Title: Francisella tularensis Protein-disulfide isomerase (FTN_0771)

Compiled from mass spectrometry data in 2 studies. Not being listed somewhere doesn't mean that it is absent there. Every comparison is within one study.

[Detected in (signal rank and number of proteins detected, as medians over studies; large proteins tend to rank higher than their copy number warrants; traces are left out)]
* cultured cells [#92 of 1300 (1 study)]

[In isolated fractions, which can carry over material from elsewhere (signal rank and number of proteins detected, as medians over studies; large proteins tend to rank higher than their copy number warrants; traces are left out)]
* cultured cells, membranes [#4 of 1100 (1 study)]

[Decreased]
* membrane-enriched fraction of Francisella tularensis subsp. novicida U112 cultures | lpxD1 null mutant vs wild type, both at 18 °C | 1.7x (n=3)